Trypanosoma cruzi Tc00.1047053506989.190 Lipophosphoglycan biosynthetic protein, putative

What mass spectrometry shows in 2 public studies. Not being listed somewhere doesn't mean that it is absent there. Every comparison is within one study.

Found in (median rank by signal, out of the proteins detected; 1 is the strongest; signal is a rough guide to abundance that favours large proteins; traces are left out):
* amastigotes	rank 49 of 4700 (1 study)
* trypomastigotes	rank 92 of 3400 (1 study)
* epimastigotes	rank 160 of 7500 (1 study)
* cultured cells	rank 340 of 1900 (1 study)
* cultured cells	rank 510 of 1900 (1 study)

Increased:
* Trypanosoma cruzi CL Brener parasites; amastigote vs epimastigote stage: 2.1× (n=8)